Proteins of pig bladder urothelium, tryptic digest [1-245 of 490]

Urothelium, the epithelium lining the inside of the urinary bladder, was taken from pigs and digested with trypsin for shotgun proteomics. The study made one digest after removing N- and O-linked glycans and another without removing them; which of the two this list comes from is not stated.

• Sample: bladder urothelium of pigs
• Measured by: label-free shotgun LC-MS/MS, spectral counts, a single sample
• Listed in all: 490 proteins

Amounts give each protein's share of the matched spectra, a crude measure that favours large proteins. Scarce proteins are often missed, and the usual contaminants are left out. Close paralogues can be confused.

LOC100512420 (Histone H2B): 2.4%; PLEC (Plectin): 1.4%; LMNA (Prelamin-A/C): 1.3%; ATP5B (ATP synthase subunit beta): 1.1%; HSPD1 (Uncharacterized protein): 0.89%; KRT8 (Uncharacterized protein): 0.87%; KRT19 (Uncharacterized protein): 0.85%; ACTG1 (Uncharacterized protein): 0.82%; ATP5A1 (ATP synthase subunit alpha): 0.75%; F2Z5K9 (H3 clustered histone 10): 0.75%.
MYH9 (N-myosin-9): 0.73%; ANXA2 (Annexin): 0.73%; grp-58 (Protein disulfide-isomerase): 0.68%; PDIA4 (Protein disulfide-isomerase): 0.64%; HADHA (Trifunctional enzyme subunit alpha, mitochondrial): 0.61%; ATP1A1 (Sodium/potassium-transporting ATPase subunit alpha): 0.59%; P62802 (Histone H4): 0.59%; DSP (Uncharacterized protein): 0.59%; LMNB1 (Lamin-B1): 0.57%; ppia (Peptidyl-prolyl cis-trans isomerase): 0.57%.
GSTP1 (Glutathione S-transferase pi 1): 0.54%; HSPA9 (Stress-70 protein, mitochondrial): 0.54%; HSPA5 (78 kDa glucose-regulated protein): 0.54%; CYB5R3 (NADH-cytochrome b5 reductase): 0.52%; SUCLG2 (Succinyl-CoA ligase subunit beta): 0.52%; H2AFY (Core histone macro-H2A): 0.52%; ANXA1 (Annexin): 0.49%; AHNAK (Uncharacterized protein): 0.49%; GSN (Gelsolin): 0.49%; P4HB (Protein disulfide-isomerase): 0.47%.
SPTBN1 (Spectrin beta chain, brain 1): 0.45%; MDH2 (Malate dehydrogenase, mitochondrial): 0.45%; PKM (Pyruvate kinase): 0.45%; HSP90AA1 (Heat shock protein HSP 90-alpha): 0.45%; ENO1 (Uncharacterized protein): 0.42%; HSPA1A (Heat shock 70kDa protein 1A): 0.42%; FMO1 (Flavin-containing monooxygenase 1): 0.42%; H2AC18 (Histone H2A): 0.42%; MYOF (Myoferlin): 0.42%; LGALS3 (Galectin): 0.4%.
YWHAZ (Tyrosine 3-monooxygenase/tryptophan 5-monooxygenase activation protein zeta): 0.4%; IMMT (MICOS complex subunit MIC60): 0.4%; IQGAP1 (Ras GTPase-activating-like protein IQGAP1): 0.38%; EVPL (Uncharacterized protein): 0.38%; PPL (Uncharacterized protein): 0.38%; HSP90B1 (Endoplasmin): 0.38%; CKAP4 (Uncharacterized protein): 0.35%; ACTN4 (Uncharacterized protein): 0.35%; HNRNPA2B1 (Heterogeneous nuclear ribonucleoprotein A2/B1): 0.35%; RPN1 (Dolichyl-diphosphooligosaccharide--protein glycosyltransferase subunit 1): 0.33%.
Q4TTS4 (Histone H1.2-like protein): 0.33%; TST (Sulfurtransferase): 0.33%; tkt (Transketolase): 0.33%; HSD17B2 (Hydroxysteroid (17-beta) dehydrogenase 2): 0.33%; GAPDH (Glyceraldehyde-3-phosphate dehydrogenase): 0.33%; HMGB1 (High mobility group protein B1): 0.33%; TUFM (Elongation factor Tu): 0.33%; SFN (Uncharacterized protein): 0.31%; RPS27A (Uncharacterized protein): 0.31%; NQO1 (Uncharacterized protein): 0.31%.
SPTAN1 (Uncharacterized protein): 0.31%; RPS3 (Small ribosomal subunit protein uS3): 0.31%; ILF3 (Uncharacterized protein): 0.31%; PRDX3 (Uncharacterized protein): 0.31%; LOC100152170 (Sulfide:quinone oxidoreductase, mitochondrial): 0.28%; FASN (Fatty acid synthase): 0.28%; PFN1 (Profilin): 0.28%; TUBA1C (Uncharacterized protein): 0.28%; TPM3 (Tropomyosin alpha-3 chain): 0.28%; ANXA4 (Annexin): 0.28%.
LOC100519984 (Uncharacterized protein): 0.28%; IDH1 (Isocitrate dehydrogenase): 0.28%; ANXA11 (Annexin): 0.28%; ALDH2 (Mitochondrial aldehyde dehydrogenase 2): 0.28%; NDUFS1 (Uncharacterized protein): 0.28%; PGK1 (Phosphoglycerate kinase 1): 0.28%; PDHB (Uncharacterized protein): 0.28%; GANAB (Neutral alpha-glucosidase AB): 0.26%; VDAC2 (Non-selective voltage-gated ion channel VDAC2): 0.26%; BCAP31 (Uncharacterized protein): 0.26%.
RPL6 (Large ribosomal subunit protein eL6): 0.26%; P02554 (Tubulin beta chain): 0.26%; CCT8 (Uncharacterized protein): 0.26%; EEF2 (Uncharacterized protein): 0.26%; mpugt1A6 (UDP-glucuronosyltransferase): 0.26%; CLTC (Clathrin heavy chain): 0.26%; PHB2 (Uncharacterized protein): 0.26%; CALR (Calreticulin): 0.26%; ATP5F1 (Uncharacterized protein): 0.26%; RPS16 (40S ribosomal protein S16): 0.24%.
PHB (Prohibitin): 0.24%; CTNND1 (Uncharacterized protein): 0.24%; EIF4A2 (RNA helicase): 0.24%; TMED10 (Uncharacterized protein): 0.24%; GSTA1 (Uncharacterized protein): 0.24%; SSB (Uncharacterized protein): 0.24%; MVP (Uncharacterized protein): 0.24%; ATP5PO (ATP synthase peripheral stalk subunit OSCP, mitochondrial): 0.24%; ILF2 (Uncharacterized protein): 0.24%; RAB1B (Ras-related protein Rab-1B): 0.24%.
ANXA5 (Annexin): 0.24%; B1A8Z3 (Alpha-1,4 glucan phosphorylase): 0.24%; VCP (Transitional endoplasmic reticulum ATPase): 0.24%; EEF1A (Elongation factor 1-alpha): 0.24%; F1SGG1: 0.24%; AIFM1 (Mitochondrial apoptosis-inducing factor 1 transcript variant 1): 0.24%; pdi-p5 (Protein disulfide isomerase P5): 0.24%; HADH (Hydroxyacyl-coenzyme A dehydrogenase, mitochondrial): 0.24%; NNT (Nicotinamide nucleotide transhydrogenase): 0.24%; HADHB (Uncharacterized protein): 0.21%.
ETFB (Electron transfer flavoprotein subunit beta): 0.21%; HNRNPU (Uncharacterized protein): 0.21%; ECHS1 (Uncharacterized protein): 0.21%; VDAC3 (Non-selective voltage-gated ion channel VDAC3): 0.21%; PRDX1 (Uncharacterized protein): 0.21%; MYBBP1A (Uncharacterized protein): 0.21%; ERLIN2 (Uncharacterized protein): 0.21%; SGPL1 (Sphingosine-1-phosphate lyase 1): 0.21%; ALCAM (Uncharacterized protein): 0.21%; POR (NADPH--cytochrome P450 reductase): 0.21%.
VDAC1 (Non-selective voltage-gated ion channel VDAC1): 0.21%; PGAM1 (Uncharacterized protein): 0.21%; RPN2 (Dolichyl-diphosphooligosaccharide--protein glycosyltransferase subunit 2): 0.21%; GOT2 (Aspartate aminotransferase, mitochondrial): 0.21%; EZR (Uncharacterized protein): 0.21%; ACO2 (Aconitate hydratase, mitochondrial): 0.21%; Jup (Junction plakoglobin): 0.21%; SLC25A13 (Solute carrier family 25 (Aspartate/glutamate carrier), member 13 tv2): 0.21%; MYL6 (Myosin light polypeptide 6): 0.19%; RPL14 (Large ribosomal subunit protein eL14): 0.19%.
CYB5A (Cytochrome b5): 0.19%; LOC100524613 (Cytochrome b-c1 complex subunit 2, mitochondrial): 0.19%; MT-CO2 (Cytochrome c oxidase subunit 2): 0.19%; RPS18 (Small ribosomal subunit protein uS13): 0.19%; CTNNB1 (Beta-catenin): 0.19%; LOC100621379 (Protein S100): 0.19%; CALM3 (Uncharacterized protein): 0.19%; RPL7 (Uncharacterized protein): 0.19%; YWHAB (Tyrosine 3-monooxygenase/tryptophan 5-monooxygenase activation protein beta): 0.19%; HNRNPR (Uncharacterized protein): 0.19%.
PRKCSH (Uncharacterized protein): 0.19%; CAPN1 (Calpain-1 catalytic subunit): 0.19%; LOC100525692 (Uncharacterized protein): 0.19%; PCYOX1 (Uncharacterized protein): 0.19%; ACADSB (Uncharacterized protein): 0.19%; ARMC10 (Uncharacterized protein): 0.19%; APEX1 (DNA-(apurinic or apyrimidinic site) lyase): 0.19%; ALDH3A2 (Uncharacterized protein): 0.19%; CTNNA1 (Uncharacterized protein): 0.19%; PARK7 (DJ-1 protein): 0.19%.
CANX (Uncharacterized protein): 0.19%; LMNB2 (Lamin-B2): 0.19%; SDHA (Succinate dehydrogenase [ubiquinone] flavoprotein subunit, mitochondrial): 0.16%; ALDH6A1 (Uncharacterized protein): 0.16%; PRDX2 (Peroxiredoxin 2): 0.16%; HSPB1 (Heat shock protein beta-1): 0.16%; RPLP0 (Large ribosomal subunit protein uL10): 0.16%; RPL3 (60S ribosomal protein L3): 0.16%; RPL13 (60S ribosomal protein L13): 0.16%; RPL26L1 (Ribosomal protein L26-like 1): 0.16%.
SLC25A6 (ADP/ATP translocase 3): 0.16%; ECH1 (Peroxisomal enoyl coenzyme A hydratase 1): 0.16%; EPHX2 (Bifunctional epoxide hydrolase 2): 0.16%; CS (Citrate synthase, mitochondrial): 0.16%; HSD17B10 (Uncharacterized protein): 0.16%; Q28956 (17beta-estradiol dehydrogenase): 0.16%; ATP2A2 (Sarcoplasmic/endoplasmic reticulum calcium ATPase 2): 0.16%; RAP1B (Uncharacterized protein): 0.16%; BASP1 (Uncharacterized protein): 0.16%; UQCRC1 (Uncharacterized protein): 0.16%.
ANXA8 (Annexin): 0.16%; HNRNPM (Uncharacterized protein): 0.16%; RPL5 (Ribosomal protein L5): 0.16%; SCAMC-1 (Small calcium-binding mitochondrial carrier 1): 0.16%; LOC102163415 (Chaperonin containing TCP1 subunit 6B): 0.16%; GPI (Glucose-6-phosphate isomerase): 0.16%; ABAT (4-aminobutyrate aminotransferase, mitochondrial): 0.16%; ACAA1 (Uncharacterized protein): 0.16%; HNRNPK (Uncharacterized protein): 0.16%; I3LLI8 (Uncharacterized protein): 0.16%.
DHX9 (Uncharacterized protein): 0.16%; F1S0A2 (Peptidyl-prolyl cis-trans isomerase): 0.16%; LAP3 (Cytosol aminopeptidase): 0.16%; NDUFV2 (Uncharacterized protein): 0.16%; DLD (Dihydrolipoyl dehydrogenase): 0.16%; H1FX (Uncharacterized protein): 0.14%; RACK1 (Small ribosomal subunit protein RACK1): 0.14%; IDH2 (isocitrate dehydrogenase (NADP(+))): 0.14%; EPHX1 (Epoxide hydrolase 1): 0.14%; SRSF3 (Uncharacterized protein): 0.14%.
GLUD1 (Glutamate dehydrogenase 1, mitochondrial): 0.14%; CHCHD3 (MICOS complex subunit): 0.14%; FAM213A (Uncharacterized protein): 0.14%; RPS11 (Uncharacterized protein): 0.14%; FBL (Uncharacterized protein): 0.14%; RALB (small monomeric GTPase): 0.14%; HSD11B2 (Hydroxysteroid 11-beta dehydrogenase 2): 0.14%; DLST-tv1 (Dihydrolipoyllysine-residue succinyltransferase): 0.14%; CARKD (ATP-dependent (S)-NAD(P)H-hydrate dehydratase): 0.14%; CAPG (Uncharacterized protein): 0.14%.
COX6C (Cytochrome c oxidase subunit 6C): 0.14%; RUVBL2 (RuvB-like helicase): 0.14%; MAN2B1 (Alpha-mannosidase): 0.14%; DBI (Acyl-CoA-binding protein): 0.14%; APMAP (Uncharacterized protein): 0.14%; ARF1 (ADP-ribosylation factor 1): 0.14%; ACAT1 (Uncharacterized protein): 0.14%; FH (Fumarate hydratase, mitochondrial): 0.14%; NONO (Non-POU domain-containing octamer-binding protein): 0.14%; RPL19 (Ribosomal protein L19): 0.14%.
EFHD2 (Uncharacterized protein): 0.14%; HK1 (Uncharacterized protein): 0.14%; SERBP1 (Uncharacterized protein): 0.14%; TALDO1 (Transaldolase): 0.14%; ASPH (Aspartate beta-hydroxylase): 0.14%; CRAT (Uncharacterized protein): 0.14%; RPS4X (40S ribosomal protein S4): 0.14%; HSP90AB1 (Heat shock protein 90 alpha family class B member 1): 0.14%; ACTR3 (Uncharacterized protein): 0.14%; HSPA8 (Heat shock protein family A (Hsp70) member 8): 0.14%.
SCP2 (Sterol carrier protein 2): 0.14%; ACADS (Short-chain-specific acyl-CoA dehydrogenase, mitochondrial): 0.14%; ETFA (Electron transfer flavoprotein alpha subunit): 0.14%; RAB11A (Ras-related protein Rab-11A): 0.14%; S100A6 (Protein S100-A6): 0.14%; GNAI2 (Guanine nucleotide-binding protein G(i) subunit alpha-2): 0.14%; CAPNS1 (Calpain small subunit 1): 0.14%; NAPA (Uncharacterized protein): 0.14%; I3L8N1 (Uncharacterized protein): 0.14%; EIF4A3 (Eukaryotic initiation factor 4A-III): 0.14%.
EEF1D (Uncharacterized protein): 0.12%; RDH11 (Uncharacterized protein): 0.12%; RPS8 (40S ribosomal protein S8): 0.12%; RPS5 (Uncharacterized protein): 0.12%; SMPDL3B (Uncharacterized protein): 0.12%; SEC22B (Uncharacterized protein): 0.12%; ST13 (Uncharacterized protein): 0.12%; HNRNPC (Uncharacterized protein): 0.12%; RPS7 (Uncharacterized protein): 0.12%; DSG2 (Uncharacterized protein): 0.12%.
PURA (Uncharacterized protein): 0.12%; YBX1 (Uncharacterized protein): 0.12%; ETFDH (Electron transfer flavoprotein-ubiquinone oxidoreductase, mitochondrial): 0.12%; AFG3L2 (Uncharacterized protein): 0.12%; LOC100510904 (Uncharacterized protein): 0.12%.

Simple-epithelium keratins 8 and 19 rank high, together with envoplakin, periplakin and desmoplakin, which are plakin proteins of urothelial cell junctions and the cornified-envelope-like apical layer. Nuclear proteins (histones, lamins A/C and B1) and mitochondrial enzymes are also prominent, as expected from a whole-tissue digest. Values are each protein's share of the sample's total spectral counts, not absolute amounts.